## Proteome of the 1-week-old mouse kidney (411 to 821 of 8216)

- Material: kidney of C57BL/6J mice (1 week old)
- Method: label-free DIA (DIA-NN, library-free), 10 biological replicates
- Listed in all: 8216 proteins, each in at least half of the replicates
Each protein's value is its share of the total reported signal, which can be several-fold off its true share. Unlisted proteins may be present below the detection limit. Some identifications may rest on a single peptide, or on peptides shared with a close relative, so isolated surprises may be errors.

- Slc3a2  370 ppm
- Cct3  370 ppm
- Snrpd3  370 ppm
- Pck1  370 ppm
- Mep1a  370 ppm
- Mettl13  370 ppm
- Rps29  370 ppm
- Slc25a11  370 ppm
- Gstp1  370 ppm
- Tardbp  360 ppm
- Srsf7  360 ppm
- Atp6v1e1  360 ppm
- Ctsd  360 ppm
- Uba1  360 ppm
- Ppp2ca  360 ppm
- Enpep  360 ppm
- Cmpk1  360 ppm
- Ptprz1  360 ppm, detected in 8 of 10
- Phb1  360 ppm
- Khdrbs1  360 ppm
- Myof  350 ppm
- Gpx3  350 ppm
- Vcl  350 ppm
- Dpysl2  350 ppm
- Suclg2  350 ppm
- Ddost  350 ppm
- Arpc3  350 ppm
- Acot13  350 ppm
- Ndufs2  350 ppm
- Ppp2r1a  350 ppm
- H2ac21  350 ppm
- Ap2s1  350 ppm
- Ren1  350 ppm
- Rab5b  350 ppm
- Acsl1  350 ppm
- Npl  340 ppm
- Itgb1  340 ppm
- Ahsg  340 ppm
- Psma6  340 ppm
- Septin11  340 ppm
- Gna13  340 ppm
- Set  340 ppm
- Capzb  340 ppm
- Rpl5  340 ppm
- Tagln  340 ppm
- Mtarc2  340 ppm
- Ganab  340 ppm
- Echs1  340 ppm
- Hsd17b10  340 ppm
- Marcks  340 ppm
- Gsto1  330 ppm
- St13  330 ppm
- Snrpg  330 ppm
- Pafah1b2  330 ppm
- Cpt1a  330 ppm
- Sptbn1  330 ppm
- Ndufa13  330 ppm
- Krt19  330 ppm
- Canx  330 ppm
- Sepsecs  330 ppm
- Ddt  330 ppm
- Gnb1  330 ppm
- Pfn2  330 ppm
- Col18a1  320 ppm
- Acadvl  320 ppm
- Uqcrh  320 ppm
- Arf4  320 ppm
- Rps24  320 ppm
- Vdac3  320 ppm
- Psme1  320 ppm
- Rbbp7  320 ppm
- Psma4  320 ppm
- Lrpap1  320 ppm
- Gss  310 ppm
- Ndufs8  310 ppm
- Gsn  310 ppm
- Ndufc2  310 ppm
- Psmb2  310 ppm
- Ctsb  310 ppm
- Elavl1  310 ppm
- Tln1  310 ppm
- Ndufs3  310 ppm
- Naca  310 ppm
- Psmb1  310 ppm
- Dab2  310 ppm
- Cct6a  310 ppm
- Aco1  300 ppm
- Pa2g4  300 ppm
- Hnrnpul2  300 ppm
- Gng5  300 ppm, detected in 8 of 10
- Ndufb6  300 ppm
- Cyb5a  300 ppm
- Ap2b1  300 ppm
- Pdia4  300 ppm
- Nnt  300 ppm
- Cyb5b  300 ppm
- Cct7  300 ppm
- Ech1  300 ppm
- Fkbp3  300 ppm
- Lasp1  300 ppm
- Dhx9  300 ppm
- Khsrp  290 ppm
- Glo1  290 ppm
- Cct8  290 ppm
- Flnb  290 ppm
- Pgrmc1  290 ppm
- Mapk1  290 ppm
- Gng12  290 ppm
- Cct4  290 ppm
- Ndrg1  290 ppm
- Tst  290 ppm
- Snrpd2  290 ppm
- Bphl  290 ppm
- Cct5  290 ppm
- Ndufb10  290 ppm
- Slc25a28  290 ppm
- Rpl38  290 ppm
- Gstm5  290 ppm
- Pgls  280 ppm
- Tpm3  280 ppm
- Tubb2a  280 ppm
- Cttn  280 ppm
- Nedd8  280 ppm
- Adh1  280 ppm
- Ctsa  280 ppm
- Ndufb1  280 ppm
- Tpt1  280 ppm
- Ralb  280 ppm
- Col4a1  280 ppm
- Arpc2  280 ppm
- Sucla2  280 ppm
- Ube2i  280 ppm
- Myo1d  280 ppm
- Actr3  280 ppm
- Ndufb8  280 ppm
- Ergic3  280 ppm
- Cct2  280 ppm
- Psmd2  270 ppm
- Abracl  270 ppm
- Fbll1  270 ppm, detected in 9 of 10
- Ctnna1  270 ppm
- Cat  270 ppm
- Hp1bp3  270 ppm
- Hk1  270 ppm
- Ube2d2  270 ppm
- Ndufv1  270 ppm
- Rpn2  270 ppm
- Fscn1  270 ppm
- Ewsr1  270 ppm
- Immt  270 ppm
- Rab7a  270 ppm
- Acss1  270 ppm
- Col14a1  270 ppm
- Dynll2  270 ppm
- Rai2  270 ppm
- Csrp1  270 ppm
- Vil1  270 ppm
- Gatd3  270 ppm
- Txnl1  270 ppm
- Col1a1  270 ppm
- Copa  270 ppm
- Mme  260 ppm
- Ndufb11  260 ppm
- Sod2  260 ppm
- Pepd  260 ppm
- Ehd1  260 ppm
- Septin7  260 ppm
- Spr  260 ppm
- Sardh  260 ppm
- Acaa1a  260 ppm
- Slc27a2  260 ppm
- Akr7a2  260 ppm
- Arpc5  260 ppm
- Psmc1  260 ppm
- Hdlbp  260 ppm
- Thnsl2  260 ppm
- Vat1  260 ppm
- Nid1  260 ppm
- Erh  260 ppm
- Txndc5  260 ppm
- Ndufb5  260 ppm
- Sdhc  260 ppm
- Lrrc59  250 ppm
- Gsta3  250 ppm
- Dars1  250 ppm
- Ndufa9  250 ppm
- Eif4h  250 ppm
- Hspa1a  250 ppm
- Hoga1  250 ppm
- Cth  250 ppm
- Crip1  250 ppm
- Blmh  250 ppm
- Slc25a13  250 ppm
- Pcna  250 ppm
- Anxa11  250 ppm
- Ndufb3  250 ppm
- Naxe  250 ppm
- Rbp1  250 ppm
- Pgd  250 ppm
- Rab10  250 ppm
- Psma7  250 ppm
- 1810009J06Rik  250 ppm, detected in 5 of 10
- Ssr1  250 ppm
- Actg2  250 ppm
- Stip1  250 ppm
- Ndufa10  240 ppm
- Lman1  240 ppm
- Lap3  240 ppm
- Tbca  240 ppm
- Sh3bgrl  240 ppm
- Pls3  240 ppm
- Pycr3  240 ppm
- Gsr  240 ppm
- Tcp1  240 ppm
- Adk  240 ppm
- Krt7  240 ppm
- Prkcsh  240 ppm
- Hspg2  240 ppm
- Cald1  240 ppm
- Naga  240 ppm
- Ndufs7  240 ppm
- Prpf19  240 ppm
- Ttn  240 ppm
- Cnn3  240 ppm
- Snrnp70  240 ppm
- Pnp  240 ppm
- Cstb  240 ppm
- Prmt1  240 ppm
- Cnbp  240 ppm
- Q3TEI4, Uncharacterized protein C15orf39 homolog  240 ppm
- Cox7c  240 ppm
- Cand1  230 ppm
- Fn1  230 ppm
- Miox  230 ppm
- Anxa4  230 ppm
- Tbc1d8b  230 ppm
- Nucks1  230 ppm
- Ndufv2  230 ppm
- Prps2  230 ppm
- Idh3g  230 ppm
- Sh3bgrl3  230 ppm
- Uap1l1  230 ppm
- Hsd17b4  230 ppm
- Psma3  230 ppm
- Ddx1  230 ppm
- Mocs3  230 ppm
- Ndufs5  230 ppm
- Chdh  230 ppm
- Ndufa2  230 ppm
- Sult1d1  230 ppm
- Got1  230 ppm
- Ndufb9  230 ppm
- Lamb1  230 ppm
- G3bp1  230 ppm
- Marcksl1  230 ppm
- Tmed10  230 ppm
- Nit2  230 ppm
- Eif3a  220 ppm
- Ap2m1  220 ppm
- Surf4  220 ppm
- Stt3a  220 ppm
- Slc23a1  220 ppm
- Iqgap1  220 ppm
- Fabp5  220 ppm
- Ncam1  220 ppm
- Ak2  220 ppm
- Rbbp9  220 ppm
- Cps1  220 ppm, detected in 6 of 10
- Hspa4  220 ppm
- Gpx4  220 ppm
- Paics  220 ppm
- Vps35  220 ppm
- Kpnb1  220 ppm
- Mpc2  220 ppm
- Hmgb3  220 ppm
- Ranbp1  220 ppm
- Psma2  220 ppm
- Eif4a3  220 ppm
- Ak3  220 ppm
- Fubp1  220 ppm
- Tecr  220 ppm
- Erp29  220 ppm
- Myo6  220 ppm
- Lman2  220 ppm
- Serbp1  220 ppm
- Hmgcs1  220 ppm
- Erlin2  220 ppm
- Rab35  220 ppm
- Ndufa7  220 ppm
- Ckap4  220 ppm
- Eci1  220 ppm
- Otub1  220 ppm
- Fah  210 ppm
- Fbl  210 ppm
- Ctsz  210 ppm
- Usp5  210 ppm
- Hdac2  210 ppm
- Matr3  210 ppm
- Snx3  210 ppm
- Psmb5  210 ppm
- Aifm1  210 ppm
- Sdhd  210 ppm
- Rnh1  210 ppm
- Apoa2  210 ppm
- Sec31a  210 ppm
- Aldh9a1  210 ppm
- Lrpprc  210 ppm
- Copb2  210 ppm
- Fer1l6  210 ppm
- Cbx5  210 ppm
- Sfxn1  210 ppm
- Cpt2  210 ppm
- Sub1  210 ppm
- Shmt2  210 ppm
- Ddx17  210 ppm
- Mpc1  210 ppm
- Krt18  210 ppm
- Gcdh  210 ppm
- Hibadh  210 ppm
- Ighg2c  210 ppm
- Rpl37a  210 ppm
- Psmb4  210 ppm
- Gnpda1  210 ppm
- Iah1  210 ppm
- Cse1l  210 ppm
- Gstt2  210 ppm
- Pdzk1ip1  210 ppm
- Pah  200 ppm
- Snu13  200 ppm
- Pla2r1  200 ppm
- Arhgap1  200 ppm
- Actr1a  200 ppm
- Sar1b  200 ppm
- Bpnt1  200 ppm
- Aldh7a1  200 ppm
- Pcca  200 ppm
- Slc25a10  200 ppm
- Ssb  200 ppm
- Scpep1  200 ppm
- Hnrnpr  200 ppm
- Ighg2b  200 ppm
- U2af2  200 ppm
- Eif2s3x  200 ppm
- Impa1  200 ppm
- Bcam  200 ppm
- Samm50  200 ppm
- Psma5  200 ppm
- Rps15  200 ppm
- Skp1  200 ppm
- Hdgf  200 ppm
- Septin2  200 ppm
- Ahi1  200 ppm
- Tnrc18  200 ppm
- Tra2b  200 ppm
- Raly  200 ppm
- Susd2  200 ppm
- Igfbp7  190 ppm
- Acat2  190 ppm
- Rtn3  190 ppm
- Ndufv3  190 ppm
- Snd1  190 ppm
- Klhl26  190 ppm, detected in 9 of 10
- Cnn2  190 ppm
- Etfdh  190 ppm
- Coro1b  190 ppm
- Sf3b3  190 ppm
- Atp6v0d1  190 ppm
- Ndufs6  190 ppm
- Tomm20  190 ppm
- Rab8a  190 ppm
- Ace  190 ppm
- Nipsnap1  190 ppm
- Serpina1c  190 ppm
- Ckmt1  190 ppm
- Ivd  190 ppm
- Ndufa8  190 ppm
- Pdlim5  190 ppm
- Idh3b  190 ppm
- Tpp1  190 ppm
- Pgm1  190 ppm
- Anxa3  190 ppm
- Rtcb  190 ppm
- Atp1a3  190 ppm, detected in 9 of 10
- Ndufs4  190 ppm
- Rsu1  190 ppm
- Lamc1  190 ppm
- Serpinb6b  190 ppm
- Oat  190 ppm
- Sec61b  190 ppm
- Ndufb4  190 ppm
- Alyref  190 ppm
- Dhrs4  190 ppm
- Timm13  190 ppm
- Ddah2  190 ppm
- Myh11  190 ppm
- Aprt  190 ppm
- Snx12  190 ppm
- Fxyd2  190 ppm
- Fkbp2  190 ppm
- Mat2a  180 ppm
- Ndufb7  180 ppm
- Psmc3  180 ppm
- Ppic  180 ppm
- Rdx  180 ppm
- Nipsnap2  180 ppm
- Txndc12  180 ppm
- H2bc26/H2bu2  180 ppm
- Ctnnb1  180 ppm
- Ndufa12  180 ppm
- Pter  180 ppm
- Ubxn1  180 ppm